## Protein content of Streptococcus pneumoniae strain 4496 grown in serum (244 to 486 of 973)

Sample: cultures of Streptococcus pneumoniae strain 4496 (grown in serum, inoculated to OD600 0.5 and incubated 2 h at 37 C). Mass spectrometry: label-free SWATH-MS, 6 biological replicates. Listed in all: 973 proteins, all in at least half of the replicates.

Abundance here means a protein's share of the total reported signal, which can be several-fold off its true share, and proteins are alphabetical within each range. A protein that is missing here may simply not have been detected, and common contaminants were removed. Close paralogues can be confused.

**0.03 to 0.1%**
ddl (D-alanine--D-alanine ligase); deoD (Purine nucleoside phosphorylase DeoD-type); dnaN (Beta sliding clamp); gmk (Guanylate kinase); hisS (Histidine--tRNA ligase); ilvD (Dihydroxy-acid dehydratase); lacB (Galactose-6-phosphate isomerase subunit LacB); lepA (Elongation factor 4); ligA (DNA ligase); murA1 (UDP-N-acetylglucosamine 1-carboxyvinyltransferase 1); ndk (Nucleoside diphosphate kinase); pepX (Xaa-Pro dipeptidyl-peptidase); psaA (Manganese ABC transporter substrate-binding lipoprotein PsaA); purM (Phosphoribosylformylglycinamidine cyclo-ligase); pyrE (Orotate phosphoribosyltransferase); pyrH (Uridylate kinase); rsmA (Ribosomal RNA small subunit methyltransferase A); stkP (Serine/threonine-protein kinase StkP); tarI (Ribitol-5-phosphate cytidylyltransferase); tgt (Queuine tRNA-ribosyltransferase); WP_000011013.1 (DEAD/DEAH box helicase).
WP_000022268.1 (cell division ATP-binding protein FtsE); WP_000023524.1 (sugar-phosphatase); WP_000024543.1 (50S ribosomal protein L4); WP_000025389.1 (ABC-F family ATP-binding cassette domain-containing protein); WP_000029046.1 (SAM-dependent DNA methyltransferase); WP_000032472.1 (cation-translocating P-type ATPase); WP_000032550.1 (S-ribosylhomocysteine lyase); WP_000033830.1 (CBS domain-containing protein); WP_000038738.1 (glycine--tRNA ligase subunit alpha); WP_000048092.1 (UDP-N-acetylmuramate--L-alanine ligase); WP_000057003.1 (galactokinase); WP_000058033.1 (ammonia-dependent NAD(+) synthetase); WP_000065990.1 (YlbF/YmcA family competence regulator); WP_000079154.1 (universal stress protein); WP_000085002.1 (ribulose-phosphate 3-epimerase); WP_000088773.1 (saccharopine dehydrogenase family protein); WP_000096142.1 (glucose-6-phosphate dehydrogenase); WP_000105362.1 (thiamine pyrophosphate-dependent dehydrogenase E1 component subunit alpha); WP_000106346.1 (ATP-dependent Clp protease ATP-binding subunit ClpX); WP_000109217.1 (phosphate ABC transporter ATP-binding protein); WP_000124836.1 (50S ribosomal protein L20).
WP_000127472.1 (2,3,4,5-tetrahydropyridine-2,6-dicarboxylate N-acetyltransferase); WP_000128639.1 (phosphate ABC transporter ATP-binding protein); WP_000134039.1 (DNA gyrase subunit B); WP_000136824.1 (SPFH domain-containing protein); WP_000143265.1; WP_000159554.1 (ABC transporter ATP-binding protein); WP_000160197.1 (50S ribosomal protein L3); WP_000161400.1 (DegV family protein); WP_000163033.1 (RNase adapter RapZ); WP_000163684.1 (methionyl-tRNA formyltransferase); WP_000164313.1 (ROK family protein); WP_000165444.1 (tryptophan--tRNA ligase); WP_000167081.1 (bifunctional phosphoribosylaminoimidazolecarboxamide formyltransferase/IMP cyclohydrolase); WP_000173353.1 (ABC transporter ATP-binding protein); WP_000173747.1 (ABC transporter ATP-binding protein); WP_000176987.1 (UDP-glucose--hexose-1-phosphate uridylyltransferase); WP_000177154.1 (threonine synthase); WP_000179644.1 (type I DNA topoisomerase); WP_000185298.1 (PTS mannose/fructose/sorbose transporter family subunit IID); WP_000189477.1 (amino acid ABC transporter ATP-binding protein); WP_000201306.1 (ribosome biogenesis GTPase YlqF).
WP_000209207.1 (glutamyl aminopeptidase); WP_000219018.1 (branched-chain amino acid aminotransferase); WP_000219356.1 (ABC transporter ATP-binding protein); WP_000219847.1 (LemA family protein); WP_000221752.1 (bifunctional hydroxymethylpyrimidine kinase/phosphomethylpyrimidine kinase); WP_000227893.1 (DNA primase); WP_000232209.1 (3-deoxy-7-phosphoheptulonate synthase); WP_000238266.1 (GntR family transcriptional regulator); WP_000239278.1 (LytR family transcriptional regulator); WP_000259256.1 (rhodanese-like domain-containing protein); WP_000260009.1 (protein jag); WP_000263078.1 (glycoside hydrolase family 125 protein); WP_000288232.1 (tRNA (adenosine(37)-N6)-threonylcarbamoyltransferase complex ATPase subunit type 1 TsaE); WP_000301210.1 (F0F1 ATP synthase subunit gamma); WP_000354897.1 (PFL family protein); WP_000357845.1 (Hsp33 family molecular chaperone HslO); WP_000363002.1 (aminoglycoside phosphotransferase); WP_000366722.1 (polyamine aminopropyltransferase); WP_000377893.1 (energy-coupling factor transporter transmembrane protein EcfT); WP_000380924.1 (GTP cyclohydrolase I FolE); WP_000391201.1 (ribosome biogenesis GTPase YqeH).
WP_000404940.1 (ribonuclease Y); WP_000406247.1 (Stp1/IreP family PP2C-type Ser/Thr phosphatase); WP_000411215.1 (choline kinase); WP_000411763.1 (acetolactate synthase large subunit); WP_000422409.1 (YihA family ribosome biogenesis GTP-binding protein); WP_000429299.1 (ribose-5-phosphate isomerase RpiA); WP_000440801.1 (30S ribosomal protein S17); WP_000451369.1 (class 1b ribonucleoside-diphosphate reductase subunit beta); WP_000453139.1 (Cof-type HAD-IIB family hydrolase); WP_000461502.1 (hypothetical protein); WP_000466297.1 (translation initiation factor IF-3); WP_000466719.1 (isoprenyl transferase); WP_000508617.1 (histidine phosphatase family protein); WP_000514352.1 (PTS trehalose transporter subunit IIBC); WP_000517372.1 (YtxH domain-containing protein); WP_000542470.1 (aspartate-semialdehyde dehydrogenase); WP_000558554.1 (ATP synthase F0 subunit B); WP_000565514.1 (3-hydroxyacyl-ACP dehydratase FabZ); WP_000575209.1 (ABC transporter ATP-binding protein); WP_000584891.1 (ABC transporter ATP-binding protein); WP_000587444.1 (bifunctional riboflavin kinase/FAD synthetase).
WP_000590970.1 (amino acid ABC transporter ATP-binding protein); WP_000609887.1 (ribitol-5-phosphate dehydrogenase); WP_000613477.1 (ATP-dependent Clp protease proteolytic subunit); WP_000619148.1 (metal ABC transporter ATP-binding protein); WP_000631543.1 (methionyl aminopeptidase); WP_000638783.1 (copper homeostasis protein CutC); WP_000649200.1 (alcohol dehydrogenase AdhP); WP_000660615.1 (chromosomal replication initiator protein DnaA); WP_000664173.1 (capsular polysaccharide biosynthesis protein CpsC); WP_000686956.1 (Sapep family Mn(2+)-dependent dipeptidase); WP_000687070.1 (glucose-1-phosphate adenylyltransferase subunit GlgD); WP_000688760.1 (alpha-xylosidase); WP_000694507.1 (MetQ/NlpA family ABC transporter substrate-binding protein); WP_000699369.1 (pyroglutamyl-peptidase I); WP_000700445.1 (pneumococcal histidine triad protein PhtA); WP_000703184.1 (HD domain-containing protein); WP_000717458.1 (phosphate acyltransferase PlsX); WP_000722076.1 (response regulator transcription factor); WP_000726147.1 (ABC transporter substrate-binding protein); WP_000726258.1 (transporter substrate-binding domain-containing protein); WP_000727277.1 (PDZ domain-containing protein).
WP_000750087.1 (LPXTG cell wall anchor domain-containing protein); WP_000752698.1 (dihydrolipoamide acetyltransferase); WP_000754546.1 (ABC transporter substrate-binding protein); WP_000759187.1 (amino acid ABC transporter substrate-binding protein); WP_000759902.1 (ABC transporter permease); WP_000773673.1 (deoxyribose-phosphate aldolase); WP_000777760.1 (hypothetical protein); WP_000777782.1 (pyridoxal phosphate-dependent aminotransferase); WP_000787276.1 (glucose-1-phosphate adenylyltransferase); WP_000818207.1 (peptide-methionine (R)-S-oxide reductase); WP_000818760.1 (transcription elongation factor GreA); WP_000822867.1 (hypothetical protein); WP_000833735.1 (Zn-dependent alcohol dehydrogenase); WP_000837354.1 (transporter substrate-binding domain-containing protein); WP_000845290.1 (formate--tetrahydrofolate ligase); WP_000849378.1 ((d)CMP kinase); WP_000849618.1 (ribonucleotide reductase assembly protein NrdI); WP_000850024.1 (bifunctional pyr operon transcriptional regulator/uracil phosphoribosyltransferase PyrR); WP_000856522.1 (diaminopimelate decarboxylase); WP_000863038.1 (UDP-N-acetylmuramoyl-L-alanine--D-glutamate ligase); WP_000863509.1 (cysteine desulfurase).
WP_000864220.1 (50S ribosomal protein L9); WP_000865708.1 (tRNA (adenosine(37)-N6)-threonylcarbamoyltransferase complex dimerization subunit type 1 TsaB); WP_000873994.1 (lipoate--protein ligase); WP_000875461.1 (TIGR01457 family HAD-type hydrolase); WP_000889093.1 (arsenate reductase family protein); WP_000892185.1 (hypoxanthine phosphoribosyltransferase); WP_000900660.1 (RIP metalloprotease RseP); WP_000903555.1 (SIS domain-containing protein); WP_000916509.1 (50S ribosomal protein L27); WP_000917330.1 (co-chaperone GroES); WP_000946463.1 (phosphate signaling complex protein PhoU); WP_000960946.1 (50S ribosomal protein L16); WP_000963684.1 (DNA mismatch repair protein MutS); WP_000974082.1 (PTS glucose transporter subunit IIABC); WP_000992877.1 (DNA helicase PcrA); WP_000998535.1 (hydroxymethylglutaryl-CoA synthase); WP_001035012.1 (endonuclease MutS2); WP_001042852.1 (aminopeptidase P family protein); WP_001042996.1 (arginine repressor); WP_001049323.1 (adenine phosphoribosyltransferase); WP_001051780.1 (DUF3042 family protein).
WP_001052243.1 (acetyl-CoA carboxylase biotin carboxyl carrier protein); WP_001077251.1 (M42 family peptidase); WP_001085462.1 (recombinase RecA); WP_001085703.1 (30S ribosomal protein S14); WP_001096313.1 (amino acid ABC transporter ATP-binding protein); WP_001099502.1 (6,7-dimethyl-8-ribityllumazine synthase); WP_001099681.1 (aldo/keto reductase); WP_001109654.1 (ATP-dependent Clp protease ATP-binding subunit); WP_001123801.1 (bifunctional (p)ppGpp synthetase/guanosine-3',5'-bis(diphosphate) 3'-pyrophosphohydrolase); WP_001140412.1 (RidA family protein); WP_001152899.1 (excinuclease ABC subunit UvrA); WP_001173354.1 (acetyl-CoA carboxylase carboxyltransferase subunit beta); WP_001196049.1 (hypothetical protein); WP_001200084.1 (tRNA 4-thiouridine(8) synthase ThiI); WP_001202966.1 (pyrimidine-nucleoside phosphorylase); WP_001209584.1 (glutathione-disulfide reductase); WP_001219122.1 (response regulator transcription factor); WP_001222228.1 (rRNA pseudouridine synthase); WP_001227315.1 (transporter substrate-binding domain-containing protein); WP_001229512.1 (peptidoglycan bridge formation alanyltransferase MurN); WP_001240810.1 (ATP-binding cassette domain-containing protein).
WP_001269872.1 (chorismate synthase); WP_001281477.1 (N-acetylneuraminate lyase); WP_001283813.1 (ribose-phosphate diphosphokinase); WP_001283896.1 (TrkA family potassium uptake protein); WP_001284639.1 (HU family DNA-binding protein); WP_001293845.1 (aspartate carbamoyltransferase); WP_001294282.1 (mannose-6-phosphate isomerase, class I); WP_001808467.1 (cell division regulator GpsB); WP_001808830.1 (Holliday junction resolvase RuvX); WP_001809310.1 (pur operon repressor); WP_001813261.1 (phenylalanine--tRNA ligase subunit alpha); WP_001836079.1 (molecular chaperone DnaJ); WP_001844515.1 (3-phosphoshikimate 1-carboxyvinyltransferase); WP_001844844.1 (hypothetical protein); WP_001844943.1 (DNA-directed RNA polymerase subunit omega); WP_001852919.1 (DNA polymerase I); WP_001864705.1 (signal recognition particle-docking protein FtsY); WP_002655895.1 (TRZ/ATZ family protein); WP_010976562.1 (HPr kinase/phosphorylase); WP_012386936.1 (serine protease); WP_044793342.1 (tRNA 2-thiouridine(34) synthase MnmA).
WP_044812318.1 (ABC transporter permease); WP_050108923.1 (UDP-N-acetylglucosamine 1-carboxyvinyltransferase); WP_050209603.1 (CoA-binding protein); WP_050226379.1 (6-phospho-beta-galactosidase); WP_050251363.1; WP_053040023.1 (YSIRK-type signal peptide-containing protein); WP_054377098.1 (pyridoxal phosphate-dependent aminotransferase); WP_061705556.1 (phosphoribosylamine--glycine ligase); WP_073177148.1 (DivIVA domain-containing protein); WP_078065427.1 (Gfo/Idh/MocA family oxidoreductase); WP_115254550.1 (cysteine desulfurase); WP_127820704.1 (anaerobic ribonucleoside-triphosphate reductase); WP_127820707.1 (LLM class flavin-dependent oxidoreductase); WP_127820708.1 (LPXTG-anchored pullulanase SpuA); WP_127820717.1 (polysaccharide biosynthesis tyrosine autokinase CpsD); WP_127820718.1 (YSIRK-type signal peptide-containing protein); WP_127820725.1 (acyl carrier protein); WP_127820726.1 ([acyl-carrier-protein] S-malonyltransferase); WP_127820738.1 (phenylalanine--tRNA ligase subunit beta); WP_127820749.1 (CBS domain-containing protein); WP_127820753.1 (ATP-dependent Clp protease ATP-binding subunit).
WP_127820754.1 (ABC transporter ATP-binding protein); WP_127820757.1 (SAM-dependent DNA methyltransferase); WP_127820760.1 (RNA-binding transcriptional accessory protein); WP_127820776.1 (tagatose-6-phosphate kinase); WP_127820786.1 (YSIRK-type signal peptide-containing protein); WP_127820788.1 (type I pullulanase); WP_127820793.1 (chromosome segregation protein SMC); WP_127820815.1 (nicotinate phosphoribosyltransferase); WP_127820819.1 (peptide ABC transporter substrate-binding protein); WP_127820822.1 (DNA starvation/stationary phase protection protein); WP_127820838.1 (50S ribosomal protein L11 methyltransferase); WP_127820844.1 (ABC transporter permease/substrate-binding protein).